EXPA3 Expansin-A3 in Arabidopsis thaliana [O80932]

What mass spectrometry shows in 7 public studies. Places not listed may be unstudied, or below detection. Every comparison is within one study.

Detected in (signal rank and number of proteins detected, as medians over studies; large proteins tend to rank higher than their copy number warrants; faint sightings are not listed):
  shoot	rank 1200 of 6100 (2 studies, 840 to 1600)
  whole plant	rank 3000 of 5600 (2 studies, 2400 to 3500)

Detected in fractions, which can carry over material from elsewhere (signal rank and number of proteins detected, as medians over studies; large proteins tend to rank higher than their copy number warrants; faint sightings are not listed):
  leaf, cell wall	rank 280 of 2300 (1 study)

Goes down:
  cold acclimation vs non-acclimated [apoplastic cell wall-associated proteins extracted with CaCl2 from rosettes of Arabidopsis thaliana accession Col-0]: 2.3x (n=4)
  nitrogen starvation vs control with nitrogen [Arabidopsis thaliana Col-0 plants]: 4x (n=4)
  nitrogen starvation vs control with nitrogen, in atg5 knockout [Arabidopsis thaliana plants]: 8.8x (n=4)
  nitrogen starvation vs control with nitrogen, in atg7 knockout [Arabidopsis thaliana plants]: 8.7x (n=4)
  nitrogen starvation vs control with nitrogen, in atg8 nine-gene mutant [Arabidopsis thaliana plants]: 10x (n=4)

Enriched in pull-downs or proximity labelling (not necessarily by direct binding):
  AtGRP7 RNA bait pull-down vs empty beads [AtGRP7 RNA-bait pull-downs from nuclear protein extract of Arabidopsis thaliana seedlings vs empty-bead pull-downs from nuclear protein extract of Arabidopsis thaliana seedlings]: 2.5x (n=4)